Title: Zinc finger protein 512B (Zfp512b) in Mus musculus

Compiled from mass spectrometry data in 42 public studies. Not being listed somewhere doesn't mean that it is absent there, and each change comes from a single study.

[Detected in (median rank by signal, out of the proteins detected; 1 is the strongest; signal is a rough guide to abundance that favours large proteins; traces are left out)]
cortical neurons; rank 2600 of 6900 (3 studies, 1100 to 3600)
mini-oocytes; rank 2500 of 6000 (1 study)
CD4+ T cells; rank 3100 of 7200 (2 studies, 2700 to 3600)
LM3 cells; rank 3000 of 5800 (1 study)
T cells; rank 3000 of 5100 (2 studies, 2600 to 3400)
spleen; rank 3700 of 7200 (2 studies, 2500 to 4900)
Th2 cells; rank 3900 of 7100 (1 study)
hepatoma cells; rank 4400 of 8600 (1 study)
spinal cord stem cell cultures; rank 3300 of 4900 (1 study)
glomeruli; rank 4700 of 9700 (1 study)
primary neurons; rank 4600 of 9200 (1 study)
glomerulus; rank 4100 of 7400 (2 studies, 4000 to 4300)
pluripotent stem cells; rank 4000 of 7000 (1 study)
testis; rank 4800 of 9600 (2 studies, 4700 to 4900)
blood progenitor cells; rank 4500 of 8300 (1 study)
liver; rank 4300 of 7200 (4 studies, 3400 to 6500)
podocytes; rank 4400 of 7400 (1 study)
kidney; rank 4900 of 8700 (2 studies, 3500 to 6300)
kidney glomerulus; rank 5000 of 8800 (1 study)
cerebellum; rank 4500 of 6900 (1 study)
thymus; rank 5100 of 8000 (1 study)
brain; rank 5700 of 8900 (2 studies, 4900 to 6600)
lung; rank 6700 of 9700 (1 study)

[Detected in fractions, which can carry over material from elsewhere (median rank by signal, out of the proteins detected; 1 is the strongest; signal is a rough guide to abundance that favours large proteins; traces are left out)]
forebrain excitatory neurons, nucleus; rank 450 of 2100 (1 study)
embryonic stem cells, chromatin; rank 1800 of 7900 (1 study)
pluripotent stem cells, chromatin; rank 1600 of 5600 (1 study)
embryonic stem cells, nucleus; rank 1900 of 6700 (1 study)

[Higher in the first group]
Ant2 knockout vs wild type [CD8 T cells from spleen of mice]: quantified only in Ant2 knockout (n=5)

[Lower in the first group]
TLR9 ligand added vs none, in wild-type B cells stimulated with anti-IgM and anti-CD40 [splenic CD23+ B cells from mice, purified and stimulated in vitro]: 1.5-fold (n=4)
TLR9 ligand added vs none, in Rock1 knockout B cells stimulated with anti-IgM and anti-CD40 [splenic CD23+ B cells from mice, purified and stimulated in vitro]: 1.3-fold (n=4)
4 weeks vs 1 week of age [brain of C57BL/6J mice]: 1.7-fold (n=9)
CD3/CD28 stimulation for 48 h vs not stimulated, Foxk1 knockout [CD8+ T cells from wild-type mice]: 4.6-fold (n=4)
day 3 vs day 0 of reprogramming, CYLD-deficient [mouse embryonic fibroblasts and early iPSC colonies during reprogramming with Yamanaka factors]: 1.6-fold (n=3)

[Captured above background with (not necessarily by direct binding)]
EdU pulse-chase (2 h) vs DMSO control with 2 h chase [streptavidin pull-downs of EdU-labelled DNA-bound proteins from murine polyomavirus-infected C57 mouse embryonic fibroblasts]: quantified only in Chase EdU (n=5)
Mta2-GFP pull-down vs untagged control pull-down [anti-GFP pull-downs from nuclear extracts of mouse E14 embryonic stem cells]: 65-fold (n=3, technical repeats)
Mta2-GFP pull-down vs untagged control pull-down, both after Mbd3 deletion [anti-GFP pull-downs from nuclear extracts of mouse E14 embryonic stem cells]: 36-fold (n=3, technical repeats)
Mta3-FLAG pull-down vs untagged control pull-down [anti-FLAG pull-downs from nuclear extracts of mouse E14 embryonic stem cells]: quantified only in Mta3 bait (n=3, technical repeats)
Mta3-FLAG pull-down vs untagged control pull-down, both after Mbd3 deletion [anti-FLAG pull-downs from nuclear extracts of mouse E14 embryonic stem cells]: quantified only in Mta3 bait Mbd3 deleted (n=3, technical repeats)
MBD3-3xFLAG pull-down vs untagged control pull-down [anti-FLAG pull-downs from nuclear extract of mouse epiblast stem cells]: quantified only in MBD3-FLAG (n=3)
anti-PER2 immunoprecipitation vs IgG control, wild-type extract [immunoprecipitates from liver nuclear extracts of mice]: 2.4-fold (n=2)
anti-PER2 immunoprecipitation from wild-type vs Per1/2 knockout extract [immunoprecipitates from liver nuclear extracts of mice]: 4.9-fold (n=2)
PROX1 pull-down vs control IgG [anti-PROX1 and control IgG chromatin pull-downs from crosslinked nuclear extracts of liver of adult C57BL/6N mice]: 2.3-fold (n=4)